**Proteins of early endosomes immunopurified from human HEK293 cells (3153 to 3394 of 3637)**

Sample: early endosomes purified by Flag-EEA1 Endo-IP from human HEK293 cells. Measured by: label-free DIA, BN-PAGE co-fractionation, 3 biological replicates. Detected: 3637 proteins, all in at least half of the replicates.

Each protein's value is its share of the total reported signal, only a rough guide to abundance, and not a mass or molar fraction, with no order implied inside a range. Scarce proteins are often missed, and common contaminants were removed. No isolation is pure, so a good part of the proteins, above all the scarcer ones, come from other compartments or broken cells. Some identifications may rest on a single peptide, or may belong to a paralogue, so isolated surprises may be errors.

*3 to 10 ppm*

| Gene name | Annotated in |
| --- | --- |
| PPP2CB/PPP2CA | cytoplasm and nucleus |
| TMEM126A | mitochondrion |

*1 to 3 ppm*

| Gene | Annotated in |
| --- | --- |
| ACBD3 | Golgi and mitochondrion |
| ACSF2 | mitochondrion |
| ACSS1 | mitochondrion |
| ACTL6A | nucleus |
| ACVR1 | membrane |
| ADGB | cell projection and cilium |
| ADGRG6 | cell membrane |
| ADGRV1 | cell membrane and cell projection |
| ADPGK | secreted |
| ADRM1 | cytoplasm and nucleus |
| AIMP1 | nucleus and cytoplasm |
| AK1 | cytoplasm |
| ALOXE3 | cytoplasm |
| AMIGO1 | cell membrane and perikaryon |
| AMIGO2 | cell membrane and nucleus |
| AP5B1 |  |
| APOL2 | cytoplasm |
| ARCN1 | cytoplasm and Golgi |
| ARL2 | mitochondrion and cytoplasm |
| ARL5B |  |
| ARMC10 | endoplasmic reticulum and mitochondrion |
| ARPC1B | cytoplasm and cytoskeleton |
| ARPC5L | cytoplasm and cytoskeleton |
| ATAD1 | mitochondrion and peroxisome |
| ATP10D | cell membrane and endoplasmic reticulum |
| ATP5ME | mitochondrion |
| ATPAF2 | mitochondrion |
| ATXN10 | cytoplasm and perinuclear region |
| AVL9 | recycling endosome and membrane |
| BCL2L13 | mitochondrion and nucleus |
| BTF3 | cytoplasm and nucleus |
| BYSL | cytoplasm and nucleus |
| BZW2 | cytoplasm |
| C8orf82 |  |
| C9orf72 | cytoplasm and nucleus |
| CBR3/CBR1 | cytoplasm |
| CBY1 | nucleus and cytoplasm |
| CCAR2 | nucleus and cytoplasm |
| CCNK | nucleus |
| CDC5L | nucleus and cytoplasm |
| CDCA3 | cytoplasm and cytosol |
| CDH7 | cell membrane |
| CDK16 | cytoplasm and cytoplasmic vesicle |
| CHMP3 | cytoplasm and cytosol |
| CIB1 | membrane and cell membrane |
| CISD1 | mitochondrion |
| CLCC1 | endoplasmic reticulum |
| CLEC18A/CLEC18B/CLEC18C | secreted and endoplasmic reticulum |
| CNNM1 | cell membrane |
| CNOT1 | cytoplasm and p-body |
| COMMD4 | cytoplasm and nucleus |
| COMMD7 | cytoplasmic vesicle |
| COPA | cytoplasm and Golgi |
| COPZ1 | cytoplasm and Golgi |
| COQ9 | mitochondrion |
| COTL1 | cytoplasm and cytoskeleton |
| CPB2 | secreted |
| CPS1 | mitochondrion and nucleus |
| CTSZ | lysosome |
| CYP2C8 | endoplasmic reticulum and microsome membrane |
| CYRIA | membrane |
| DARS1 | cytoplasm and cytosol |
| DBT | mitochondrion |
| DCTN1 | cytoplasm and cytoskeleton |
| DCTN3 | cytoplasm and cytoskeleton |
| DEGS1 | mitochondrion and endoplasmic reticulum |
| DHX30 | cytoplasm and mitochondrion |
| DNAJC7 | cytoplasm and nucleus |
| DNASE1L2 | cytoplasm and secreted |
| DUT | nucleus and mitochondrion |
| ECI2 | mitochondrion and peroxisome |
| ECT2 | nucleus and cytoplasm |
| EIF4A2 |  |
| ELAC2 | mitochondrion and nucleus |
| ELAVL1 | cytoplasm and nucleus |
| EMC7 | endoplasmic reticulum |
| EPHA8 | cell membrane and cell projection |
| ESPNL | cell projection and stereocilium |
| ETF1 | cytoplasm |
| EVA1A | endoplasmic reticulum and lysosome |
| EXTL3 | endoplasmic reticulum and Golgi |
| FANCI | nucleus and cytoplasm |
| FBL | nucleus and nucleolus |
| FHAD1 | cell projection and cilium |
| FIBP | nucleus and endomembrane system |
| FRMD8 | cytoplasm and cytosol |
| FUBP1 | nucleus |
| FUS/TAF15 | nucleus |
| FXYD5 | cell membrane and basolateral cell membrane |
| G3BP2 | cytoplasm and stress granule |
| GATB | mitochondrion |
| GOLGA5 | Golgi |
| GRIPAP1 | early endosome membrane and recycling endosome membrane |
| GSTM3/GSTM2/GSTM5 | cytoplasm |
| GUK1 | photoreceptor inner segment and cytoplasm |
| HINT1 | cytoplasm and nucleus |
| HMGB3 | nucleus and chromosome |
| HMGN2/HMGN3 | nucleus and cytoplasm |
| HNRNPH3 | nucleus |
| HSD17B14 | cytoplasm |
| HSPA4L | cytoplasm and nucleus |
| IER3IP1 | endoplasmic reticulum |
| IGDCC4 | cell membrane |
| IGF2BP2 | nucleus and cytoplasm |
| ISOC1 |  |
| JPT2 | cytoplasm and nucleus |
| KARS1 | cytoplasm and cytosol |
| KIAA1958 |  |
| KIF15 | cytoplasm and cytoskeleton |
| KLHDC2 |  |
| KPNA2 | cytoplasm and nucleus |
| L2HGDH | mitochondrion |
| LAMB2 | secreted and extracellular space |
| LDLRAD3 | cell membrane |
| LEPROTL1 | membrane |
| LIX1L |  |
| LPAR3 | cell membrane |
| LTA4H | cytoplasm |
| LTBP1 | secreted and extracellular space |
| MAN1A2 | Golgi |
| MAPK3 | cytoplasm and nucleus |
| MDGA1 | cell membrane |
| MDGA2 | cell membrane |
| MGME1 | mitochondrion |
| MIX23 |  |
| MRPL12 | mitochondrion |
| MRPL14 | mitochondrion |
| MRPL3 | mitochondrion |
| MRPS18A | mitochondrion |
| MRPS30 | mitochondrion |
| MRPS7 | mitochondrion |
| MST1R | membrane |
| MTHFSD |  |
| MTX2 | mitochondrion |
| NAA50 | cytoplasm and nucleus |
| NCBP2 | nucleus and cytoplasm |
| NDC1 | nucleus and nuclear pore complex |
| NDUFAF1 | mitochondrion |
| NDUFAF4 | mitochondrion and membrane |
| NDUFB9 | mitochondrion |
| NDUFS8 | mitochondrion |
| NEIL1 | cytoplasm and cytoskeleton |
| NFS1 | mitochondrion and cytoplasm |
| NLN | mitochondrion and cytoplasm |
| NME3 | mitochondrion and cytoplasm |
| NRDC | mitochondrion and cell projection |
| OGT | nucleus and cytoplasm |
| OLFML2A | secreted |
| OSBPL10 | cytoplasm and cytoskeleton |
| OTUB1 | cytoplasm |
| OXCT1 | mitochondrion |
| P4HA2 | endoplasmic reticulum |
| PAAF1 |  |
| PCCA | mitochondrion |
| PDIA5 | endoplasmic reticulum |
| PEPD |  |
| PFAS | cytoplasm |
| PGGHG |  |
| PIN1 | nucleus and cytoplasm |
| PLA2G4B | cytoplasm and cytosol |
| PLD2 | cell membrane |
| PLXNA4 | cell membrane |
| PMM2 | cytoplasm |
| PNKD | cell membrane and mitochondrion |
| PPID | cytoplasm and nucleus |
| PPP2R1B |  |
| PPP2R2A |  |
| PPP2R5C | nucleus and chromosome |
| PRPS2 |  |
| PSMC6 | cytoplasm and nucleus |
| PSMD6 |  |
| PSME1 |  |
| PTCD3 | mitochondrion |
| PTPA | cytoplasm and nucleus |
| PTPMT1 | mitochondrion |
| PURA | nucleus |
| RANGAP1 | cytoplasm and nucleus |
| RBBP7 | nucleus |
| RBM25 | nucleus and cytoplasm |
| REEP4 | endoplasmic reticulum |
| REPS2/REPS1 | cytoplasm |
| RETREG3 | endoplasmic reticulum |
| RFTN1 | cell membrane and cytoplasm |
| RPL32 | cytoplasm |
| RPL35A | cytoplasm |
| RTCB | nucleus and cytoplasm |
| RTN2 | endoplasmic reticulum and sarcoplasmic reticulum membrane |
| S100P | nucleus and cytoplasm |
| SCAMP5 | cell membrane and Golgi |
| SDF2 | secreted |
| SEMG1/SEMG2 | secreted |
| SEPSECS | cytoplasm |
| SEPTIN8 | cytoplasm and cytoskeleton |
| SEPTIN9 | cytoplasm and cytoskeleton |
| SERPINB13 | cytoplasm |
| SERPINB2 | cytoplasm and secreted |
| SERPINI1 | secreted and cytoplasmic vesicle |
| SF3B4 | nucleus |
| SGTA | cytoplasm and nucleus |
| SH3BGRL3 | cytoplasm and cytosol |
| SHMT1 | cytoplasm |
| SKP1 |  |
| SLC35G2 | cell membrane and cytoplasmic vesicle |
| SLC40A1 | cell membrane and basolateral cell membrane |
| SLCO1A2 | cell membrane and basal cell membrane |
| SLCO5A1 | cell membrane |
| SLMAP | cell membrane and sarcolemma |
| SNRPA | nucleus |
| SNRPC | nucleus |
| SNX14 | lysosome and late endosome membrane |
| SRPRA | endoplasmic reticulum |
| STMN1 | cytoplasm and cytoskeleton |
| SUGT1 | cytoplasm and nucleus |
| SUMO3/SUMO2/SUMO4 | cytoplasm and nucleus |
| SV2A | presynapse and cytoplasmic vesicle |
| TBL1XR1 | nucleus |
| TCTN1 | cytoplasm and cytoskeleton |
| TEX264 | endoplasmic reticulum and cytoplasmic vesicle |
| THSD1 | endosome membrane and cell junction |
| TMED3 | endoplasmic reticulum and Golgi |
| TMEM169 | membrane |
| TMEM25 | cell membrane and secreted |
| TMEM259 | endoplasmic reticulum |
| TMX4 | nucleus and endoplasmic reticulum |
| TRIM38 | cytoplasm |
| TTC6 |  |
| TXNDC17 | cytoplasm |
| UBIAD1 | endoplasmic reticulum and Golgi |
| UCHL1 | cytoplasm and endoplasmic reticulum |
| UEVLD |  |
| UQCRQ | mitochondrion |
| VKORC1L1 | endoplasmic reticulum |
| VPS13C | mitochondrion and lipid droplet |
| WARS2 | mitochondrion |
| WASHC2C | early endosome membrane and cell membrane |
| XRCC5 | nucleus and nucleolus |
| YIF1B | endoplasmic reticulum and Golgi |
| ZDHHC1 |  |
| ZDHHC3 | Golgi |
| ZNF33B | nucleus |